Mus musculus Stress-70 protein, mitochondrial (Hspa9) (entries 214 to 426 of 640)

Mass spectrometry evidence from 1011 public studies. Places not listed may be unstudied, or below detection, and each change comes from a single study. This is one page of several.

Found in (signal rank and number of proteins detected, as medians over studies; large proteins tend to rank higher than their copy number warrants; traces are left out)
• round spermatids: #200 of 6100 (2 studies, 92 to 310)
• peritoneal exudate cells: #180 of 4700 (1 study)
• glomeruli: #250 of 9700 (1 study)
• primary neurons: #180 of 5000 (2 studies, 91 to 280)
• AML cells: #190 of 5600 (1 study)
• natural killer cells: #180 of 4600 (2 studies, 160 to 200)
• mesangial cells: #160 of 3500 (1 study)
• cerebral cortex: #180 of 4400 (16 studies, middle half 150 to 220)
• muscle stem cells: #200 of 5900 (2 studies, 150 to 250)
• colon: #150 of 3300 (12 studies, middle half 110 to 180)
• thoracic aorta: #180 of 4400 (2 studies, 59 to 290)
• soleus muscle: #160 of 3500 (8 studies, middle half 110 to 240)
• blood basophils: #160 of 3700 (1 study)
• spleen: #210 of 6100 (13 studies, middle half 140 to 370)
• 2-cell embryo: #120 of 1800 (2 studies, 100 to 130)
• bone marrow pro/pre-B cells: #180 of 4200 (1 study)
• striatum: #190 of 4700 (11 studies, middle half 170 to 230)
• 1-cell embryo: #120 of 2000 (2 studies, 100 to 140)
• glomerular endothelial cells: #180 of 4000 (1 study)
• small intestine: #200 of 5200 (3 studies, 49 to 430)
• brain endothelial cells: #160 of 3100 (7 studies, 68 to 300)
• motor cortex: #130 of 2100 (1 study)
• lens: #160 of 3100 (2 studies, 140 to 180)
• cecal submucosal edema: #130 of 2100 (1 study)
• glomerulus: #190 of 4200 (5 studies, 91 to 350)
• embryonic heart ventricle: #64 of 500 (1 study)
• hippocampus: #180 of 4000 (47 studies, middle half 140 to 230)
• MC3T3 cells: #64 of 480 (1 study)
• brain: #190 of 4300 (47 studies, middle half 110 to 250)
• rectus femoris muscle: #160 of 2700 (1 study)
• bone marrow-derived macrophages: #180 of 3600 (13 studies, middle half 76 to 240)
• skeletal muscle: #170 of 3000 (18 studies, middle half 120 to 210)
• intestinal crypts: #190 of 3800 (2 studies, 68 to 310)
• frontal cortex: #200 of 4200 (3 studies, 160 to 280)
• oocytes: #140 of 2000 (8 studies, middle half 64 to 210)
• neural progenitor cells: #160 of 2400 (3 studies, 130 to 680)
• cortical projection neurons: #120 of 1400 (1 study)
• pre-B cells: #180 of 3000 (2 studies, 71 to 280)
• hippocampal slice culture: #140 of 1800 (1 study)
• liver-recruited macrophages: #220 of 4600 (1 study)
• Hepa 1-6 cells: #260 of 6100 (2 studies, 160 to 350)
• trachea: #120 of 1300 (1 study)
• J774A.1 macrophages: #33 of 98 (1 study)
• retina: #190 of 3000 (16 studies, middle half 130 to 310)
• Hoxb8-derived macrophages: #240 of 5100 (2 studies, 220 to 260)
• extensor digitorum longus muscle: #200 of 3400 (2 studies, 100 to 290)
• aortic arch: #140 of 1700 (3 studies, 130 to 230)
• tendon: #190 of 3000 (2 studies, 170 to 200)
• spleen T cells: #200 of 3300 (1 study)
• neocortex: #250 of 5100 (1 study)
• bone marrow monocytes: #220 of 4100 (1 study)
• type II pneumocytes: #140 of 1600 (1 study)
• splenic red pulp macrophages: #290 of 6400 (1 study)
• circle of Willis: #230 of 4000 (1 study)
• forearm bone: #300 of 6400 (1 study)
• hypothalamus: #230 of 3900 (9 studies, middle half 190 to 270)
• hippocampal CA pyramidal cell layer: #230 of 3800 (1 study)
• pelvis: #290 of 6100 (1 study)
• microglia: #280 of 5600 (10 studies, middle half 170 to 420)
• spinal cord: #220 of 3300 (6 studies, 140 to 320)
• dorsal root ganglion: #340 of 7900 (3 studies, 220 to 350)
• liver endothelial cells: #250 of 4100 (1 study)
• intestinal smooth muscle: #120 of 960 (1 study)
• metaphase II oocytes: #160 of 1600 (1 study)
• cerebellum: #230 of 3500 (12 studies, middle half 200 to 280)
• seminal vesicle: #93 of 560 (1 study)
• nucleus accumbens: #160 of 1700 (4 studies, 130 to 200)
• ileum: #160 of 1600 (3 studies, 130 to 210)
• monocytic MDSCs: #170 of 1900 (1 study)
• forebrain excitatory neurons: #270 of 4700 (1 study)
• neural retina: #320 of 6200 (2 studies, 160 to 480)
• ventral mesencephalon: #160 of 1500 (1 study)
• bone marrow myeloid cells: #72 of 300 (1 study)
• cortex: #220 of 2500 (5 studies, 83 to 290)
• cultured microglia: #370 of 7000 (1 study)
• triceps brachii muscle: #200 of 2000 (1 study)
• flexor digitorum brevis muscle: #180 of 1700 (1 study)
• embryonic cerebral cortex: #350 of 6200 (2 studies, 240 to 460)
• lacrimal gland: #170 of 1500 (1 study)
• paw skin: #380 of 6900 (2 studies, 370 to 390)
• medial forebrain bundle: #180 of 1500 (1 study)
• reticulocytes: #210 of 2000 (1 study)
• intestinal dendritic cells: #110 of 580 (1 study)
• hepatocellular carcinoma tumor: #160 of 1100 (1 study)
• intestinal crypt (Paneth cell-enriched): #150 of 1000 (1 study)
• granulosa cells: #270 of 3200 (1 study)
• corpus callosum: #350 of 5100 (2 studies, 200 to 490)
• dentate gyrus granule cell layer: #300 of 3700 (1 study)
• aorta: #250 of 2800 (6 studies, 190 to 400)
• Hoxb8-derived neutrophils: #310 of 3900 (1 study)
• calvaria: #340 of 4600 (1 study)
• intestinal villus: #160 of 1000 (1 study)
• brainstem: #290 of 3300 (1 study)
• spinal cord macrophages: #460 of 8400 (1 study)
• caudate putamen: #200 of 1500 (1 study)
• lung: #370 of 5000 (21 studies, middle half 210 to 480)
• aortic root: #260 of 2400 (1 study)
• kidney glomerulus: #490 of 8800 (1 study)
• bone marrow-derived macrophages (Mus musculus with Mycobacterium avium): #250 of 2100 (1 study)
• gastrocnemius muscle: #260 of 2300 (8 studies, middle half 200 to 320)
• pancreas: #280 of 2700 (5 studies, 47 to 330)
• oocytes and preimplantation embryos: #280 of 2600 (1 study)
• gonadal white adipose tissue: #180 of 1000 (1 study)
• peritoneal macrophages: #460 of 6800 (1 study)
• marginal zone B cells: #400 of 4900 (1 study)
• splenic marginal zone B cells: #400 of 4900 (1 study)
• quadriceps muscle: #320 of 3100 (3 studies, 94 to 330)
• cortical GFP-negative cells: #360 of 3900 (2 studies, 290 to 420)
• ileum (Mus musculus with Schistosoma mansoni): #190 of 1100 (1 study)
• skeletal muscle fibers: #220 of 1500 (3 studies, 99 to 220)
• femur: #360 of 3700 (2 studies, 270 to 440)
• medial prefrontal cortex: #290 of 2400 (1 study)
• bone marrow neutrophils: #360 of 3700 (4 studies, 250 to 770)
• Paneth cells: #400 of 4600 (1 study)
• tibialis anterior muscle: #270 of 1900 (4 studies, 160 to 360)
• cochlea: #220 of 1300 (1 study)
• Paneth cells (Mus musculus with Salmonella enterica): #430 of 4600 (1 study)
• sciatic nerve: #520 of 6400 (5 studies, 310 to 650)
• forepaw: #380 of 3500 (1 study)
• nucleus pulposus: #430 of 4300 (1 study)
• skin: #340 of 2600 (4 studies, 290 to 400)
• J774A.1 cells (Mus musculus with Mycobacterium smegmatis): #140 of 430 (1 study)
• cone photoreceptors: #230 of 1100 (1 study)
• bone marrow: #360 of 2600 (5 studies, 260 to 430)
• cerebral microvessels: #340 of 2300 (1 study)
• lung endothelial cells: #220 of 900 (1 study)
• splenic CD4+ T cells: #300 of 1700 (1 study)
• prostate: #450 of 3100 (2 studies, 430 to 460)
• small mesenteric artery: #280 of 1100 (1 study)
• middle cerebral artery: #280 of 1100 (1 study)
• lung neutrophils: #540 of 4000 (2 studies, 400 to 690)
• mammary tumor cells: #460 of 2800 (2 studies, 360 to 570)
• heart endothelial cells: #270 of 820 (1 study)
• lens fiber cells: #450 of 2300 (1 study)
• bone marrow stromal cells: #280 of 800 (1 study)
• back skin dermis: #430 of 1900 (1 study)
• intestinal juice: #190 of 360 (1 study)
• ear dermis: #450 of 2000 (1 study)
• cecal contents (microbial community with Mus musculus): #440 of 1800 (1 study)
• superior mesenteric artery: #530 of 2400 (1 study)
• feces (microbial community with Mus musculus): #250 of 530 (2 studies, 190 to 300)
• blood myeloid cells: #850 of 6000 (1 study)
• carotid artery: #200 of 300 (1 study)
• skeletal muscle endothelial cells: #360 of 810 (1 study)
• saliva: #680 of 2700 (1 study)
• periodontal ligament: #290 of 460 (1 study)
• rod photoreceptors: #510 of 1100 (1 study)
• urine: #750 of 2000 (1 study)
• tear fluid: #660 of 1300 (2 studies, 520 to 790)
• cornea: #680 of 1100 (1 study)
• synovial fluid: #1200 of 2000 (1 study)
• hippocampal graft (Homo sapiens with Mus musculus): #2400 of 7600 (1 study)
• cerebrospinal fluid: #1500 of 2500 (2 studies, 1400 to 1600)
• mammary xenograft tumor (Homo sapiens with Mus musculus): #4700 of 8100 (1 study)

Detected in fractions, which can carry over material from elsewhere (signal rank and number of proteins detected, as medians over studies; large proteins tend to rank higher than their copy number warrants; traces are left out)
• brown adipocytes, mitochondria: #9 of 3200 (1 study)
• hepatic stellate cells, membranes: #12 of 3900 (1 study)
• primary hepatocytes, insoluble fraction: #10 of 2200 (1 study)
• small intestinal epithelial cells, membranes: #18 of 6400 (1 study)
• embryonic fibroblasts, membranes: #20 of 3700 (1 study)
• mesothelial cells, membranes: #26 of 6000 (1 study)
• GT1-7 cells, mitochondria: #22 of 3400 (1 study)
• bone marrow, membranes: #38 of 8500 (1 study)
• GT1-7 cells, light organelle pellet: #33 of 3500 (1 study)
• kidney, extracted fraction: #27 of 2300 (1 study)
• C2C12 cells, cytoplasm: #48 of 6900 (1 study)
• kidney, mitochondria: #20 of 1100 (2 studies, 9 to 32)
• brown adipose tissue, mitochondria: #21 of 1100 (7 studies, 11 to 35)
• triceps brachii muscle, soluble fraction: #18 of 720 (1 study)
• pancreas, extracellular matrix-enriched fraction: #26 of 1200 (1 study)
• kidney tubular epithelial cells, mitochondria: #33 of 1400 (1 study)
• liver, mitochondria: #38 of 1600 (9 studies, middle half 23 to 47)
• liver, cytoplasm: #77 of 6600 (1 study)
• skeletal muscle, cytosol: #38 of 1500 (1 study)
• brain, mitochondria: #50 of 2400 (3 studies, 25 to 130)
• primary myoblasts, cytoplasm: #64 of 3800 (1 study)
• embryonic stem cells, cytosol: #61 of 3300 (1 study)
• iKras PDAC cells, OOPS organic phase: #56 of 2600 (1 study)
• splenic dendritic cells, intracellular compartment: #42 of 1500 (1 study)
• gastrocnemius muscle, soluble fraction: #74 of 4300 (1 study)
• intestinal organoids, mitochondria: #59 of 2700 (1 study)
• 4T1 cells, big extracellular vesicles: #30 of 620 (1 study)
• skeletal muscle, mitochondria: #36 of 800 (2 studies, 29 to 43)
• heart left ventricle, soluble fraction: #81 of 3800 (1 study)
• pancreas, soluble fraction: #83 of 4000 (1 study)
• striatum, synaptic mitochondria: #43 of 1000 (1 study)
• cerebral cortex, synaptoneurosomes: #100 of 5500 (2 studies, 86 to 120)
• cerebral cortex, synaptic membranes: #47 of 1100 (1 study)
• brain, synaptosomes: #63 of 1800 (1 study)
• RAW264.7 cells, extracellular vesicles: #48 of 930 (1 study)
• kidney, nuclear extract: #140 of 7200 (1 study)
• brain, synaptoneurosomes: #110 of 4300 (1 study)
• brain, mitochondrial-derived vesicles: #30 of 330 (1 study)
• cerebellar neurons, axons: #56 of 1100 (1 study)
• liver, nuclear extract: #140 of 6500 (1 study)
• MH-S cells, extracellular vesicles: #110 of 4300 (1 study)
• Engelbreth-Holm-Swarm sarcoma, extracellular matrix: #69 of 1600 (1 study)
• embryonic stem cells, nuclear extract: #99 of 3200 (2 studies, 90 to 110)
• striatum, synaptosomes: #120 of 4300 (2 studies, 70 to 160)
• Neuro-2a cells, soluble fraction: #63 of 1300 (1 study)
• retina, membranes: #120 of 4200 (1 study)
• hippocampus, FACS-sorted mossy fiber synaptosomes: #92 of 2400 (1 study)
• synaptosomes: #90 of 2300 (2 studies, 69 to 110)
• heart, membranes: #120 of 3800 (2 studies, 73 to 160)
• bone marrow-derived dendritic cells, phagosomes: #92 of 2300 (1 study)
• retina photoreceptor segments, photoreceptor segments: #110 of 3000 (1 study)
• heart, mitochondria: #60 of 890 (16 studies, middle half 34 to 110)
• urinary bladder, integral membranes: #90 of 1800 (1 study)
• embryonic stem cells, cell surface: #67 of 1000 (1 study)
• RAW264.7 cells, phagosomes: #110 of 2800 (1 study)
• iKras PDAC cells, RNA-bound proteins (OOPS interface): #100 of 2200 (1 study)
• hippocampus, synaptosomes: #140 of 3900 (6 studies, 53 to 290)
• forebrain, integral membranes: #100 of 1900 (1 study)
• cerebral cortex, synaptosomes: #190 of 6400 (2 studies, 49 to 330)